Oryza sativa Os06g0150400 Os06g0150400 protein

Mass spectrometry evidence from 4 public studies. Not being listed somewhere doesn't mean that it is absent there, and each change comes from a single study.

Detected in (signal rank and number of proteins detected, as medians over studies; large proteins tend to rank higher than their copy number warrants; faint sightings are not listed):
• seed [#2200 of 6000 (1 study)]
• shoot (Oryza sativa with Rhizoctonia solani) [#2500 of 4300 (1 study)]
• shoot [#2600 of 4300 (1 study)]
• leaf [#4400 of 6800 (2 studies, 4200 to 4600)]

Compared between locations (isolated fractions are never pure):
• Oryza sativa | seed vs leaf | 4.3x higher (n=3)